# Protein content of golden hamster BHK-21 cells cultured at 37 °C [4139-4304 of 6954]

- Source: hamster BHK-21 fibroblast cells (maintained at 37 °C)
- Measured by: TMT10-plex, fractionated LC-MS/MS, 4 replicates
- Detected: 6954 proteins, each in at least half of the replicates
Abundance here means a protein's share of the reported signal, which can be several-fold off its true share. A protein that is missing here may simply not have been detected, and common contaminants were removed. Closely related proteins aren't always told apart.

| rank | gene | name | abundance (ppm) |
| --- | --- | --- | --- |
| 4139 | Frzb | Secreted frizzled-related protein 3 | 33 |
| 4140 | Nsd3 | Histone-lysine N-methyltransferase NSD3 isoform X3 | 33 |
| 4141 | Alg9 | Mannosyltransferase | 33 |
| 4142 | Thnsl1 | Threonine synthase-like 1 | 33 |
| 4143 | Polrmt | DNA-directed RNA polymerase | 33 |
| 4144 | LOC101843032 | Pre-rRNA-processing protein TSR1 homolog | 33 |
| 4145 | B4gat1 | Beta-1 4-glucuronyltransferase 1 | 33 |
| 4146 | Pnpla8 | Calcium-independent phospholipase A2-gamma | 33 |
| 4147 | Ift80 | Intraflagellar transport protein 80 homolog | 33 |
| 4148 | Ahr | Aryl hydrocarbon receptor | 33 |
| 4149 | Inhba | Inhibin beta A chain | 33 |
| 4150 | Atp2a3 | Calcium-transporting ATPase | 33 |
| 4151 | LOC110339882 | D-3-phosphoglycerate dehydrogenase-like | 33 |
| 4152 | Ppp1r14b | Protein phosphatase 1 regulatory subunit 14 | 33 |
| 4153 | Clns1a | Methylosome subunit pICln | 33 |
| 4154 | Acp1 | Low molecular weight phosphotyrosine protein phosphatase | 33 |
| 4155 | F11r | Junctional adhesion molecule A | 33 |
| 4156 | Sppl2a | Signal peptide peptidase-like 2A isoform X1 | 33 |
| 4157 | Limd2 | LIM domain-containing protein 2 | 33 |
| 4158 | Capn7 | Calpain-7 | 33 |
| 4159 | LOC101827175 | Mitotic spindle assembly checkpoint protein MAD1 | 33 |
| 4160 | Cmip | C-Maf-inducing protein | 33 |
| 4161 | Snrpe | Small nuclear ribonucleoprotein E | 33 |
| 4162 | Elp4 | Elongator complex protein 4 | 33 |
| 4163 | Surf2 | Surfeit locus protein 2 isoform X2 | 33 |
| 4164 | Fn3krp | protein-ribulosamine 3-kinase | 33 |
| 4165 | LOC101834345 | Iron-responsive element-binding protein 2 | 33 |
| 4166 | Slc25a10 | Mitochondrial dicarboxylate carrier isoform X2 | 33 |
| 4167 | Fbxo38 | F-box only protein 38 isoform X2 | 33 |
| 4168 | Ptk2 | Focal adhesion kinase 1 | 33 |
| 4169 | Ndufaf2 | Mimitin mitochondrial | 33 |
| 4170 | Dcp1a | 5'-(N(7)-methylguanosine 5'-triphospho)-[mRNA] hydrolase | 33 |
| 4171 | Gins4 | DNA replication complex GINS protein SLD5 | 33 |
| 4172 | Man1a2 | alpha-1 2-Mannosidase | 33 |
| 4173 | Gmppb | mannose-1-phosphate guanylyltransferase | 33 |
| 4174 | Ggct | gamma-glutamylcyclotransferase | 33 |
| 4175 | LOC101842565 | Ubiquinol-cytochrome-c reductase complex assembly factor 1 isoform X1 | 33 |
| 4176 | Elp1 | IkappaB kinase complex-associated protein | 33 |
| 4177 | Wdr4 | tRNA (Guanine-N(7)-)-methyltransferase non-catalytic subunit WDR4 | 33 |
| 4178 | Smg6 | Telomerase-binding protein EST1A | 33 |
| 4179 | Strada | STE20-related kinase adapter protein alpha | 33 |
| 4180 | LOC101837224 | Sperm-specific antigen 2 homolog | 33 |
| 4181 | Ca3 | Carbonic anhydrase | 33 |
| 4182 | LOC101835567 | U1 small nuclear ribonucleoprotein C | 33 |
| 4183 | Pcdh1 | Protocadherin-1 isoform X4 | 33 |
| 4184 | Sh2d4a | SH2 domain-containing protein 4A | 32 |
| 4185 | LOC101842475 | Cytochrome b5 | 32 |
| 4186 | Rfc2 | Replication factor C subunit 2 | 32 |
| 4187 | Extl3 | Exostosin-like 3 | 32 |
| 4188 | Zmiz1 | Zinc finger MIZ domain-containing protein 1 | 32 |
| 4189 | Smap2 | Stromal membrane-associated protein 2 isoform X1 | 32 |
| 4190 | Alb | Albumin | 32 |
| 4191 | Snip1 | Smad nuclear-interacting protein 1 | 32 |
| 4192 | Fam91a1 | Protein FAM91A1 | 32 |
| 4193 | Wipi1 | WD repeat domain phosphoinositide-interacting protein 1 | 32 |
| 4194 | Cdkn2aip | CDKN2A-interacting protein | 32 |
| 4195 | Fuca1 | Alpha-L-fucosidase | 32 |
| 4196 | Fam177a1 | Protein FAM177A1 | 32 |
| 4197 | Ttc5 | Tetratricopeptide repeat protein 5 isoform X2 | 32 |
| 4198 | Slc30a7 | Zinc transporter | 32 |
| 4199 | Plg | Plasminogen | 32 |
| 4200 | Tax1bp3 | Tax1-binding protein 3 | 32 |
| 4201 | Rhot1 | Mitochondrial Rho GTPase | 32 |
| 4202 | Sipa1l3 | Signal-induced proliferation-associated 1-like protein 3 | 32 |
| 4203 | Ints12 | Integrator complex subunit 12 | 32 |
| 4204 | Gorab | RAB6-interacting golgin | 32 |
| 4205 | Pde4d | Phosphodiesterase | 32 |
| 4206 | Naxd | ATP-dependent (S)-NAD(P)H-hydrate dehydratase | 32 |
| 4207 | Acyp2 | Acylphosphatase | 32 |
| 4208 | Appbp2 | Amyloid protein-binding protein 2 | 32 |
| 4209 | LOC101827994 | Bcl-2-related protein A1-like | 32 |
| 4210 | Thtpa | Thiamine-triphosphatase | 32 |
| 4211 | Tacc2 | Transforming acidic coiled-coil-containing protein 2 isoform X10 | 32 |
| 4212 | Lin7c | Protein lin-7 homolog | 32 |
| 4213 | Arhgap6 | Rho GTPase-activating protein 6 isoform X2 | 32 |
| 4214 | Nsun6 | Methyltransferase NSUN6 isoform X1 | 32 |
| 4215 | Arfrp1 | ADP-ribosylation factor-related protein 1 | 32 |
| 4216 | Tgfb1 | Transforming growth factor beta-1 | 32 |
| 4217 | Ubl3 | Ubiquitin-like protein | 32 |
| 4218 | Degs1 | Sphingolipid delta(4)-desaturase DES1 | 32 |
| 4219 | Dus2 | tRNA-dihydrouridine(20) synthase | 32 |
| 4220 | Gcc1 | GRIP and coiled-coil domain-containing protein 1 | 32 |
| 4221 | Txnl4b | Thioredoxin-like protein | 32 |
| 4222 | Emc4 | ER membrane protein complex subunit 4 | 32 |
| 4223 | Rpusd2 | RNA pseudouridylate synthase domain-containing protein 2 | 32 |
| 4224 | Extl2 | Exostosin-like 2 isoform X2 | 32 |
| 4225 | Senp8 | Sentrin-specific protease 8 | 32 |
| 4226 | Ube3b | ubiquitin-protein ligase E3B | 32 |
| 4227 | Mrps11 | 28S ribosomal protein S11 mitochondrial | 32 |
| 4228 | Ifrd1 | Interferon-related developmental regulator 1 | 32 |
| 4229 | Trabd | TRAB domain-containing protein | 32 |
| 4230 | Prnp | Major prion protein | 32 |
| 4231 | LOC101828168 | Down syndrome critical region protein 3 | 31 |
| 4232 | LOC101844189 | D-dopachrome decarboxylase | 31 |
| 4233 | Usp48 | Ubiquitin carboxyl-terminal hydrolase 48 | 31 |
| 4234 | LOC101836613 | RNA helicase | 31 |
| 4235 | Ube2f | NEDD8-conjugating enzyme UBE2F isoform X1 | 31 |
| 4236 | Parvb | Beta-parvin | 31 |
| 4237 | Trpm7 | non-specific serine/threonine protein kinase | 31 |
| 4238 | Cds2 | Phosphatidate cytidylyltransferase | 31 |
| 4239 | Capzb | F-actin-capping protein subunit beta | 31 |
| 4240 | Prkrip1 | PRKR-interacting protein 1 | 31 |
| 4241 | Ntpcr | Cancer-related nucleoside-triphosphatase | 31 |
| 4242 | Fst | Follistatin | 31 |
| 4243 | Jagn1 | Protein jagunal homolog 1 | 31 |
| 4244 | Hsd17b8 | Estradiol 17-beta-dehydrogenase 8 | 31 |
| 4245 | Ccdc59 | Thyroid transcription factor 1-associated protein 26 | 31 |
| 4246 | Mbd2 | Methyl-CpG-binding domain protein 2 | 31 |
| 4247 | Trappc11 | Trafficking protein particle complex subunit 11 | 31 |
| 4248 | Herc1 | Probable E3 ubiquitin-protein ligase HERC1 | 31 |
| 4249 | Znf516 | Zinc finger protein 516 isoform X3 | 31 |
| 4250 | Sin3b | Paired amphipathic helix protein Sin3b isoform X2 | 31 |
| 4251 | Bcl7c | B-cell CLL/lymphoma 7 protein family member C isoform X4 | 31 |
| 4252 | Suds3 | Sin3 histone deacetylase corepressor complex component SDS3 | 31 |
| 4253 | Clptm1l | Lipid scramblase CLPTM1L | 31 |
| 4254 | Spc25 | Kinetochore protein SPC25 | 31 |
| 4255 | Tnik | non-specific serine/threonine protein kinase | 31 |
| 4256 | Rnf123 | RING-type E3 ubiquitin transferase | 31 |
| 4257 | Bola1 | BolA-like protein 1 | 31 |
| 4258 | Spag7 | Sperm-associated antigen 7 | 31 |
| 4259 | Klc4 | Kinesin light chain | 31 |
| 4260 | Zfp91 | E3 ubiquitin-protein ligase ZFP91 | 31 |
| 4261 | Lrwd1 | Leucine-rich repeat and WD repeat-containing protein 1 | 31 |
| 4262 | Map3k2 | Mitogen-activated protein kinase kinase kinase 2 isoform X2 | 31 |
| 4263 | Sat2 | Diamine acetyltransferase 2 isoform X2 | 31 |
| 4264 | Gprc5a | Retinoic acid-induced protein 3 | 31 |
| 4265 | Gls | glutaminase | 31 |
| 4266 | Hscb | Iron-sulfur cluster co-chaperone protein HscB mitochondrial isoform X1 | 31 |
| 4267 | Brd9 | Bromodomain-containing protein 9 | 31 |
| 4268 | Snrpn | Small nuclear ribonucleoprotein-associated protein | 31 |
| 4269 | Cbx8 | Chromobox protein homolog 8 isoform X2 | 31 |
| 4270 | CUNH17orf62 | Essential for reactive oxygen species protein | 31 |
| 4271 | Txnrd3 | thioredoxin-disulfide reductase | 31 |
| 4272 | Twnk | Twinkle protein mitochondrial | 31 |
| 4273 | Csad | Cysteine sulfinic acid decarboxylase isoform X1 | 31 |
| 4274 | Ccdc137 | Coiled-coil domain-containing protein 137 | 31 |
| 4275 | Ube2g1 | E2 ubiquitin-conjugating enzyme | 31 |
| 4276 | CUNH6orf203 | Uncharacterized protein C6orf203 homolog | 31 |
| 4277 | Uvrag | UV radiation resistance-associated gene protein | 31 |
| 4278 | Arfip2 | Arfaptin-2 isoform X1 | 31 |
| 4279 | Mical3 | F-actin monooxygenase | 31 |
| 4280 | Nab1 | NGFI-A-binding protein 1 | 31 |
| 4281 | Fam120c | Constitutive coactivator of PPAR-gamma-like protein 2 isoform X1 | 31 |
| 4282 | Mtrf1l | Peptide chain release factor 1-like mitochondrial isoform X1 | 31 |
| 4283 | Eipr1 | EARP and GARP complex-interacting protein 1 | 31 |
| 4284 | Ankrd52 | Serine/threonine-protein phosphatase 6 regulatory ankyrin repeat subunit C | 30 |
| 4285 | Znf280c | Zinc finger protein 280C isoform X2 | 30 |
| 4286 | Mrpl32 | Large ribosomal subunit protein bL32m | 30 |
| 4287 | Ilvbl | 2-hydroxyacyl-CoA lyase 2 | 30 |
| 4288 | Alg1 | Chitobiosyldiphosphodolichol beta-mannosyltransferase | 30 |
| 4289 | Cxadr | Coxsackievirus and adenovirus receptor isoform X1 | 30 |
| 4290 | Tbp | TATA-box-binding protein | 30 |
| 4291 | LOC106022852 | Sulfide:quinone oxidoreductase mitochondrial-like | 30 |
| 4292 | Kctd10 | BTB/POZ domain-containing adapter for CUL3-mediated RhoA degradation protein 3 isoform X3 | 30 |
| 4293 | Wnt10a | Protein Wnt | 30 |
| 4294 | Fbxo3 | F-box only protein 3 | 30 |
| 4295 | Chpf2 | Hexosyltransferase | 30 |
| 4296 | Tmlhe | trimethyllysine dioxygenase | 30 |
| 4297 | Mpdu1 | Mannose-P-dolichol utilization defect 1 protein | 30 |
| 4298 | Ppp1r12c | Protein phosphatase 1 regulatory subunit | 30 |
| 4299 | Wwc2 | Protein WWC2 | 30 |
| 4300 | Iah1 | Isoamyl acetate-hydrolyzing esterase 1 homolog | 30 |
| 4301 | Itgae | Nuclear cap-binding protein subunit 3 | 30 |
| 4302 | Nts | Neurotensin/neuromedin N | 30 |
| 4303 | Rabac1 | PRA1 family protein | 30 |
| 4304 | Sgsh | N-sulphoglucosamine sulphohydrolase isoform X1 | 30 |